**TXNDC12 Thioredoxin domain-containing protein 12, Bos taurus**

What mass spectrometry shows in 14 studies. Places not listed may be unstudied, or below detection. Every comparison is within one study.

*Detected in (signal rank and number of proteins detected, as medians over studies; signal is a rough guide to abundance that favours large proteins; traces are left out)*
* testis  #220 of 4400 (1 study)
* cumulus cells  #760 of 2100 (1 study)
* submandibular gland  #1000 of 3100 (1 study)
* soft palate epithelial cells (Bos taurus with Foot-and-mouth disease virus)  #900 of 2400 (1 study)
* corpus luteum  #760 of 1700 (1 study)
* 8-12 cell embryo  #760 of 1600 (1 study)
* granulosa cells  #1200 of 4100 (1 study)
* 4-6 cell embryo  #800 of 1600 (1 study)
* anterior pituitary  #1600 of 3800 (1 study)
* embryo  #1100 of 1700 (1 study)
* endometrial epithelial cells  #1100 of 1700 (1 study)
* MDBK cells (Bos taurus with Caprine alphaherpesvirus 1)  #1500 of 3100 (1 study)
* MDBK cells  #1600 of 3100 (1 study)
* arcuate nucleus  #2300 of 4300 (1 study)
* kidney  #3000 of 5200 (1 study)

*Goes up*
* conventional differentiation medium vs undifferentiated myoblasts in myoblast medium [primary bovine myoblast lines derived from skeletal muscle and expanded in culture]: 1.6-fold (n=2)